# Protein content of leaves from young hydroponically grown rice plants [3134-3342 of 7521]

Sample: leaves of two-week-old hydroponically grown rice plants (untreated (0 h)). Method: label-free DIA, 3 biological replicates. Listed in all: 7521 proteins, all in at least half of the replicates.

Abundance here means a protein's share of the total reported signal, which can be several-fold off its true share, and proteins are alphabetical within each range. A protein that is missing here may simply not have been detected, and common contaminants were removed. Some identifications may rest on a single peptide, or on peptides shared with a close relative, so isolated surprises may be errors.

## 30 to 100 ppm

| gene | protein name |
| --- | --- |
| APX5 | Probable L-ascorbate peroxidase 5, chloroplastic |
| B1065G12.12 | B1065G12.12 protein |
| B9FUY5 | cDNA clone:002-111-H04, full insert sequence |
| BGLU28 | Beta-glucosidase 28 |
| CESA3/CESA5 | Probable cellulose synthase A catalytic subunit 3 [UDP-forming] |
| CPK1 | Calcium-dependent protein kinase 1 |
| DAPB1 | Probable 4-hydroxy-tetrahydrodipicolinate reductase 1, chloroplastic |
| DER2 | Derlin-2 |
| DMAS1 | Deoxymugineic acid synthase 1 |
| ENODL18 | Early nodulin-like protein 18 |
| ERDJ3B | DnaJ protein ERDJ3B |
| GABA-T | Probable gamma-aminobutyrate transaminase 4 |
| GLDH2 | L-galactono-1,4-lactone dehydrogenase 2, mitochondrial |
| GLO4 | Peroxisomal (S)-2-hydroxy-acid oxidase GLO4 |
| ISA3 | Isoamylase 3, chloroplastic |
| LOC_Os03g44620 | DnaJ protein, putative |
| LOC_Os03g45340 | Hsp20/alpha crystallin family protein, expressed |
| LOC_Os10g10990 | Transcription initiation factor IIF subunit alpha |
| LOC_Os10g17600 | Uncharacterized protein |
| LOC_Os10g36780 | Prolyl carboxypeptidase like protein, putative, expressed |
| LOC_Os11g24070 | Non-specific lipid-transfer protein |
| LOC_Os11g33120 | Respiratory burst oxidase protein D, putative, expressed |
| LOC_Os12g04250 | Retrotransposon protein, putative, Ty3-gypsy subclass |
| MIA40 | Mitochondrial intermembrane space import and assembly protein 40 homolog |
| MST3 | Sugar transport protein MST3 |
| OJ1060_D03.124 | Adhesive/proline-rich protein homolog-like protein |
| OJ1113_G05.18-1 | Lipase-like |
| OJ1116_C07.8 | OJ1116_C07.8 protein |
| OJ1117_F10.13 | Uncharacterized protein |
| OJ1136_D11.103 | Centromere/microtubule binding protein |
| OJ1150_A11.31 | Ribosomal protein |
| OJ1612_A04.113 | 60S ribosomal protein L38 |
| OJ1729_E02.11 | SF16 protein |
| OJ1773_H01.101 | Guanine nucleotide-exchange protein GEP2 |
| Os01g0121700 | ATP-binding-cassette protein |
| Os01g0155600 | Os01g0155600 protein |
| Os01g0219000 | Os01g0219000 protein |
| Os01g0279200 | COP9 signalosome complex subunit 2 |
| Os01g0321700 | Protein transport protein SEC23 |
| Os01g0375000 | Os01g0375000 protein |
| Os01g0530366 | Os01g0530366 protein |
| Os01g0550100 | Ubiquitin carboxyl-terminal hydrolase |
| Os01g0558100 | Glutathione S-transferase |
| Os01g0603000 | Nuclear RNA binding protein |
| Os01g0694900 | Clathrin assembly protein AP180 short form-like |
| Os01g0698000 | Os01g0698000 protein |
| Os01g0700000 | Os01g0700000 protein |
| Os01g0710700 | Phospholipase A1-II 5 |
| Os01g0729100 | Os01g0729100 protein |
| Os01g0749400 | Trehalose 6-phosphate phosphatase |
| Os01g0867800 | Os01g0867800 protein |
| Os01g0881500 | Chitin-inducible gibberellin-responsive protein |
| Os01g0881550 | Os01g0881550 protein |
| Os01g0945800 | Os01g0945800 protein |
| Os02g0127000 | ER membrane protein complex subunit 2 |
| Os02g0161200 | Zinc finger CCCH domain-containing protein 13 |
| Os02g0177500 | Sm protein F |
| Os02g0178400 | Protein transport protein Sec61 subunit gamma |
| Os02g0178500 | Dem protein |
| Os02g0179300 | Ubiquitin receptor RAD23 |
| Os02g0208900 | Os02g0208900 protein |
| Os02g0295700 | Os02g0295700 protein |
| Os02g0539600 | Os02g0539600 protein |
| Os02g0576700 | NAP1-related protein 2 |
| Os02g0678400 | Os02g0678400 protein |
| Os02g0726600 | Protein TIC 20 |
| Os02g0761200 | Armadillo/beta-catenin repeat protein-like |
| Os02g0778200 | isoleucine--tRNA ligase |
| Os02g0793300 | MutT/nudix protein-like |
| Os02g0805900 | Os02g0805900 protein |
| Os02g0828566 | Os02g0828566 protein |
| Os02g0832800 | Alpha-1,3-mannosyl-glycoprotein 2-beta-N-acetylglucosaminyltransferase |
| Os03g0158500 | YTH domain-containing family protein |
| Os03g0185600 | Os03g0185600 protein |
| Os03g0244000 | Os03g0244000 protein |
| Os03g0352300 | Os03g0352300 protein |
| Os03g0405000 | Reticulon-like protein |
| Os03g0439500 | Os03g0439500 protein |
| Os03g0689900 | Tetratricopeptide repeat protein 38 |
| Os03g0733400 | Zinc finger BED domain-containing protein RICESLEEPER 2 |
| Os03g0854100 | Os03g0854100 protein |
| Os04g0181100 | OSJNBa0027O01.6 protein |
| Os04g0378200 | Os04g0378200 protein |
| Os04g0434900 | Os04g0434900 protein |
| Os04g0469500 | Os04g0469500 protein |
| Os04g0527800 | OSJNBa0038O10.22 protein |
| Os04g0564600 | OSJNBa0017B10.6 protein |
| Os04g0683700 | 4-coumarate--CoA ligase |
| Os05g0306000 | Os05g0306000 protein |
| Os05g0346100 | Os05g0346100 protein |
| Os05g0361900 | Mitochondrial carrier protein |
| Os05g0378900 | Conserved oligomeric Golgi complex subunit 5 |
| Os05g0400700 | DNA-directed RNA polymerase subunit |
| Os05g0402800 | Os05g0402800 protein |
| Os05g0430800 | Amidophosphoribosyltransferase |
| Os05g0435800 | Os05g0435800 protein |
| Os05g0474400 | PRA1 family protein |
| Os05g0549100 | Os05g0549100 protein |
| Os05g0550300 | Os05g0550300 protein |
| Os05g0557200 | Os05g0557200 protein |
| Os05g0578000 | Peroxisomal membrane protein PEX14 |
| Os05g0589000 | Os05g0589000 protein |
| Os06g0128300 | Os06g0128300 protein |
| Os06g0214300 | tuliposide A-converting enzyme |
| Os06g0274000 | Heat shock factor binding protein |
| Os06g0530300 | Os06g0530300 protein |
| Os06g0602600 | Os06g0602600 protein |
| Os06g0614300 | TBCC domain-containing protein 1 |
| Os06g0694800 | Os06g0694800 protein |
| Os06g0698859 | C2H2 zinc-finger protein |
| Os07g0160400 | Os07g0160400 protein |
| Os07g0295800 | Os07g0295800 protein |
| Os07g0419200 | Os07g0419200 protein |
| Os07g0575233 | Os07g0575233 protein |
| Os07g0592100 | Os07g0592100 protein |
| Os08g0175200 | Os08g0175200 protein |
| Os08g0191200 | phosphoribosylamine--glycine ligase |
| Os08g0320100 | Os08g0320100 protein |
| Os08g0474700 | Protein transport protein SEC23 |
| Os08g0485900 | CfxY protein |
| Os08g0556600 | NADH dehydrogenase [ubiquinone] iron-sulfur protein 5 |
| Os09g0397300 | Trehalose 6-phosphate phosphatase |
| Os09g0431500 | Os09g0431500 protein |
| Os09g0487600 | Os09g0487600 protein |
| Os09g0497400 | ER membrane protein complex subunit 3 |
| Os09g0505700 | Ribulose-phosphate 3-epimerase, cytoplasmic isoform |
| Os09g0557400 | Os09g0557400 protein |
| Os09g0562700 | Os09g0562700 protein |
| Os10g0491000 | Basic secretory protein |
| Os10g0577700 | Os10g0577700 protein |
| Os11g0217300 | Os11g0217300 protein |
| Os11g0610900 | Os11g0610900 protein |
| Os11g0614400 | Patatin |
| Os12g0105700 | Os12g0105700 protein |
| Os12g0162500 | Os12g0162500 protein |
| Os12g0225200 | Os12g0225200 protein |
| Os12g0277400 | RING-type E3 ubiquitin transferase |
| Os12g0485800 | Os12g0485800 protein |
| Os12g0502200 | Os12g0502200 protein |
| Os12g0533700 | phenylalanine--tRNA ligase |
| Os12g0554800 | Os12g0554800 protein |
| Os12g0630700 | Os12g0630700 protein |
| OSJNBa0042I09.17 | Receptor-like serine/threonine-protein kinase |
| OSJNBa0071M09.10 | Tropinone reductase, putative, expressed |
| OSJNBb0027B08.20 | GRF-type domain-containing protein |
| OSJNBb0027B08.31 | Hydrolase |
| OSJNBb0059K02.14 | OSJNBb0059K02.14 protein |
| OSJNBb0060J21.19 | Beta-1,3 glucanase |
| OSJNBb0063G05.11 | Protein VACUOLELESS1 |
| OsJ_00868 | Esterase |
| OsJ_00994 | K Homology domain-containing protein |
| OsJ_02036 | Uncharacterized protein |
| OsJ_02391 | CBS domain-containing protein |
| OsJ_03229 | Methyltransferase type 11 domain-containing protein |
| OsJ_04466 | Uncharacterized protein |
| OsJ_05570 | choline-phosphate cytidylyltransferase |
| OsJ_06030 | Plant heme peroxidase family profile domain-containing protein |
| OsJ_06714 | Importin N-terminal domain-containing protein |
| OsJ_08189 | Protein kinase domain-containing protein |
| OsJ_08862 | PDZ domain-containing protein |
| OsJ_09874 | Uncharacterized protein |
| OsJ_09988 | Conserved oligomeric Golgi complex subunit 6 |
| OsJ_10944 | Major facilitator superfamily (MFS) profile domain-containing protein |
| OsJ_12021 | RanBD1 domain-containing protein |
| OsJ_13341 | Membrane insertase YidC/Oxa/ALB C-terminal domain-containing protein |
| OsJ_15644 | Uncharacterized protein |
| OsJ_16459 | Uncharacterized protein |
| OsJ_16925 | ABC transporter domain-containing protein |
| OsJ_17774 | Glycoside hydrolase family 5 domain-containing protein |
| OsJ_18479 | 1-(5-phosphoribosyl)-5-[(5-phosphoribosylamino)methylideneamino] imidazole-4-carboxamide isomerase, chloroplastic |
| OsJ_18815 | Histone H2B |
| OsJ_19551 | FAS1 domain-containing protein |
| OsJ_20577 | Protein TIC 22, chloroplastic |
| OsJ_22445 | Cadmium/zinc-transporting ATPase HMA1, chloroplastic |
| OsJ_23024 | GYF domain-containing protein |
| OsJ_23313 | RuvB-like helicase |
| OsJ_25614 | Hydroxyproline-rich glycoprotein family protein |
| OsJ_25780 | AB hydrolase-1 domain-containing protein |
| OsJ_25804 | RRM domain-containing protein |
| OsJ_26564 | glycerol-1-phosphatase |
| OsJ_26878 | Signal recognition particle subunit SRP68 |
| OsJ_28892 | glucose-6-phosphate 1-epimerase |
| OsJ_30346 | Peptidase C1A papain C-terminal domain-containing protein |
| OsJ_32691 | Peroxidase |
| P0011H09.138 | malate dehydrogenase |
| P0021C04.6 | Transmembrane protein Tmp21 |
| P0022F10.19-1 | MDR-like p-glycoprotein-like |
| P0034A04.106 | Os07g0691600 protein |
| P0104B02.16-2 | Glutamate decarboxylase |
| P0452F04.36 | DUF6817 domain-containing protein |
| P0470D12.125 | Stress-related protein |
| P0492E07.115 | CLB1 protein (Calcium-dependent lipid binding) protein |
| P0498E12.115 | Os08g0159100 protein |
| P0510F03.13-1 | glutamine--tRNA ligase |
| P0516G10.12-1 | Os02g0740400 protein |
| P0518C01.4-1 | Os01g0970700 protein |
| PDF1B | Peptide deformylase 1B, chloroplastic |
| PDX12 | Probable pyridoxal 5'-phosphate synthase subunit PDX1.2 |
| PHOT2 | Phototropin-2 |
| PRIN2 | Protein PLASTID REDOX INSENSITIVE 2, chloroplastic |
| PSB28 | Photosystem II reaction center PSB28 protein, chloroplastic |
| Q84VC0 | Kinesin-like protein |
| RGB1 | Guanine nucleotide-binding protein subunit beta |
| RIBA1 | Probable bifunctional riboflavin biosynthesis protein RIBA 1, chloroplastic |
| SAPK2 | Serine/threonine-protein kinase SAPK2 |
| SPDSYN1 | Spermidine synthase 1 |
| SPP1 | Probable sucrose-phosphatase 1 |
| SRP19 | Signal recognition particle 19 kDa protein |
| XCT | Protein XAP5 CIRCADIAN TIMEKEEPER |